**Mus musculus Pleckstrin homology domain-containing family A member 1 (Plekha1) [Q8BUL6]**

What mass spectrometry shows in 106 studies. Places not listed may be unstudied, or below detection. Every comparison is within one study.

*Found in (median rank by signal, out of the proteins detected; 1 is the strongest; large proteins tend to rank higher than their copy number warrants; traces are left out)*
• cortical GFP-negative cells — rank 2100 of 4700 (1 study)
• subcutaneous adipose tissue — rank 3200 of 8700 (1 study)
• spinal cord macrophages — rank 3200 of 8400 (1 study)
• visceral adipose tissue — rank 3400 of 8700 (1 study)
• cortex — rank 3000 of 6700 (1 study)
• nucleus accumbens — rank 2700 of 5400 (1 study)
• cortical neurons — rank 3700 of 8600 (1 study)
• brown adipose tissue — rank 3600 of 7900 (1 study)
• pancreas — rank 3700 of 7900 (1 study)
• E0771 cells — rank 3300 of 6000 (1 study)
• glomeruli — rank 4300 of 9700 (1 study)
• Hepa 1-6 cells — rank 3900 of 7800 (1 study)
• pancreatic islets — rank 3800 of 7200 (4 studies, 3100 to 4100)
• RAW264.7 cells — rank 3600 of 6200 (1 study)
• posterior presomitic mesoderm — rank 4000 of 7800 (1 study)
• activated CD4+ T cells — rank 3200 of 4800 (1 study)
• embryonic fibroblasts — rank 4400 of 8800 (3 studies, 4200 to 5200)
• anterior presomitic mesoderm — rank 4100 of 7800 (1 study)
• paw skin — rank 3900 of 6900 (2 studies, 3800 to 4000)
• microglia — rank 4100 of 7400 (3 studies, 3000 to 4700)
• thalamus — rank 4500 of 8800 (1 study)
• immortalized macrophages — rank 3400 of 4900 (1 study)
• lung — rank 4300 of 7900 (7 studies, 3100 to 4900)
• soleus muscle — rank 3300 of 4800 (1 study)
• hypothalamus — rank 4000 of 7100 (3 studies, 3900 to 5000)
• prefrontal cortex — rank 3600 of 5600 (2 studies, 3400 to 3800)
• cerebellum — rank 4000 of 6700 (4 studies, 3600 to 4900)
• somites — rank 4400 of 7800 (1 study)
• hippocampus — rank 4100 of 6800 (7 studies, 3200 to 4800)
• glomerulus — rank 4300 of 7400 (2 studies, 2800 to 5800)
• thoracic aorta — rank 4400 of 7900 (1 study)
• podocytes — rank 4400 of 7400 (1 study)
• retina — rank 4500 of 7500 (2 studies, 3800 to 5100)
• embryonic stem cells — rank 4400 of 7200 (3 studies, 3500 to 5700)
• striatum — rank 4700 of 7800 (3 studies, 3400 to 4800)
• cultured microglia — rank 4500 of 7000 (1 study)
• brain — rank 4400 of 6800 (14 studies, middle half 3700 to 4700)
• MutuDC cells — rank 4300 of 6400 (1 study)
• lung fibroblasts — rank 4500 of 7100 (1 study)
• cerebral cortex — rank 4500 of 6900 (4 studies, 4100 to 4600)
• IMG microglial cells — rank 4900 of 8100 (1 study)
• kidney tubules — rank 4400 of 6600 (1 study)
• MH22a cells — rank 4400 of 6300 (1 study)
• colon epithelial cells — rank 4700 of 6800 (1 study)
• primary neurons — rank 5500 of 9200 (1 study)
• stomach — rank 5000 of 7400 (2 studies, 4700 to 5300)
• hepatoma cells — rank 5500 of 8600 (1 study)
• colon — rank 5700 of 8700 (2 studies, 5200 to 6300)
• dorsal root ganglion — rank 5900 of 8800 (2 studies, 5500 to 6300)
• kidney — rank 6000 of 9000 (2 studies, 5200 to 6800)

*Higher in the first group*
• FOXO inhibitor vs none, both under mTOR inhibitor for 2 days — single pre-implantation mouse embryos — 2× (n=5)
• FOXO inhibitor vs none, both with L-carnitine under mTOR inhibitor for 5 days — single pre-implantation mouse embryos — 1.9× (n=5)
• Compound 27 Elovl1 inhibitor (5 days) vs vehicle — cytoplasmic fraction of bone marrow cells from INR leukemic mice co-cultured with bone marrow endothelial cells — 1.5× (n=3)
• 24 h of epiblast-like cell induction vs untreated — mouse embryonic stem cells (E14TG2a) differentiated towards epiblast-like cells — 3.6× (n=4)
• 48 h of epiblast-like cell induction vs untreated — mouse embryonic stem cells (E14TG2a) differentiated towards epiblast-like cells — 7.1× (n=4)
• 72 h of epiblast-like cell induction vs untreated — mouse embryonic stem cells (E14TG2a) differentiated towards epiblast-like cells — 7.8× (n=4)
• epiblast-like stem cells (72 h) vs 2iL ground state — mouse E14Tg2a embryonic stem cells — 1.6× (n=3)
• 2iL to serum/LIF for 7 days vs 2iL — mouse E14Tg2a embryonic stem cells — 1.6× (n=3)
• 18 months vs 10 weeks of age — frontal cortex of wild-type mice — 5.3× (n=4)
• 48 h vs 0 h — mouse embryonic stem cell-derived gastruloids — quantified only in 48 h (n=3)
• CCl4 vs olive oil control — liver of male C57BL/6 mice — 1.4× (n=3)
• liver-specific Lonp1 knockout vs wild type — liver of mice — 2.9× (n=3)
• high-fat diet vs normal chow diet — liver of mice — 1.9× (n=8)
• IL-4 and IL-33 vs untreated — cultured primary mouse mast cells — 1.8× (n=4)
• IgE, IL-4 and IL-33 vs untreated — cultured primary mouse mast cells — 1.7× (n=4)
• tirapazamine-resistant subline (kept in 5 µM tirapazamine) vs parental line — mouse MH22a hepatoma cells — 1.3× (n=3)
• APP NL-G-F knock-in vs wild type, 12 months old — CD11b-positive microglia isolated from cerebrum of mice — 2.4× (n=3)
• chronic hypoxia added to high-fat diet and L-NAME vs high-fat diet and L-NAME alone — right ventricle of adult mice — 1.8× (n=5)
• 4 weeks vs 1 week of age — spleen of C57BL/6J mice — quantified only in 4 weeks (n=10)

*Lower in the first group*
• LPS and IL-4 (24 h) vs naive — CD19+ B cells sorted from lymph nodes of adult C57BL/6 mice — 1.8× (n=3)
• TLR9 ligand added vs none, in wild-type B cells stimulated with anti-IgM and anti-CD40 — splenic CD23+ B cells from mice, purified and stimulated in vitro — 1.8× (n=4)
• TLR9 ligand added vs none, in Rock1 knockout B cells stimulated with anti-IgM and anti-CD40 — splenic CD23+ B cells from mice, purified and stimulated in vitro — 1.8× (n=4)
• anti-CD40 + IL-4 (40 h) vs naive — B cells purified from lymph nodes of adult C57BL/6 mice — 2.7× (n=3)
• anti-IgM (40 h) vs naive — B cells purified from lymph nodes of adult C57BL/6 mice — 2.9× (n=3)
• anti-IgM + anti-CD40 (40 h) vs naive — B cells purified from lymph nodes of adult C57BL/6 mice — 3.6× (n=3)
• anti-IgM + anti-CD40 + IL-4 (40 h) vs naive — B cells purified from lymph nodes of adult C57BL/6 mice — 5× (n=3)
• CD3/CD28 stimulation for 48 h vs not stimulated, Foxk1 knockout — CD8+ T cells from wild-type mice — 1.9× (n=4)
• wild-type C. rodentium-attached cells (6 dpi) vs uninfected — EpCAM+ colonic epithelial cells sorted from distal colon of C57BL/6 mice — 4× (n=3)
• CRM12 C. rodentium-attached cells (6 dpi) vs uninfected — EpCAM+ colonic epithelial cells sorted from distal colon of C57BL/6 mice — 3.7× (n=3)
• oxaliplatin (50 uM, 48 h) vs vehicle — cultured dorsal root ganglion explants of adult wild-type mice — 1.5× (n=4)
• CYLD-deficient vs wild-type, day 4 of reprogramming — mouse embryonic fibroblasts and early iPSC colonies during reprogramming with Yamanaka factors — 1.5× (n=3)
• 72 h vs 0 h — mouse embryonic stem cell-derived gastruloids — 2.1× (n=3)
• 96 h vs 0 h — mouse embryonic stem cell-derived gastruloids — 3.4× (n=3)
• 120 h vs 0 h — mouse embryonic stem cell-derived gastruloids — quantified only in 0 h (n=3)
• Lrrc58 siRNA B vs scramble siRNA — primary hepatocytes isolated from mouse liver, cultured — 1.4× (n=5)
• LPS (6 h) vs untreated — immortalized mouse macrophages (wild type) — 2.5× (n=3)
• LPS (24 h) vs untreated — immortalized mouse macrophages (wild type) — 2.8× (n=3)
• NPLC0393 vs no NPLC0393, both with CCl4 — liver of male C57BL/6 mice — 1.4× (n=3)
• imiquimod with vehicle gel vs vehicle gel only — back skin of adult mice — 1.8× (n=6)
• early pachytene vs zygotene spermatocytes — sorted male germ cells from mouse testis — 2.7× (n=3)

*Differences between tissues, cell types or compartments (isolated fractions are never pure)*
• GFP-positive interneurons vs GFP-negative cells, both sham — Mus musculus — 1.8× lower (n=6)
• kidney vs liver, ZT10 — Mus musculus nuclear extract — quantified only in Kidney ZT10 (n=3)
• lung vs liver, ZT7 — Mus musculus nuclear extract — quantified only in Lung ZT7 (n=3)
• lung vs liver, ZT10 — Mus musculus nuclear extract — quantified only in Lung ZT10 (n=3)
• pDC vs cDC2 — Mus musculus — 1.6× lower (n=4)

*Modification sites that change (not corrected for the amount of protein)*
• S127 phosphorylation (Q8BUL6): pilocarpine-induced status epilepticus vs mock treatment, both 24 h after, diazepam given to both — hippocampus of adult male C57BL/6N mice — 1.8× higher (n=4)
• S375 phosphorylation (Q8BUL6): HBSS starvation (1 h) vs fed DMEM, in ULK1-re-expressing cells — ULK1/ULK2 double knockout mouse embryonic fibroblasts — 1.8× lower (n=5)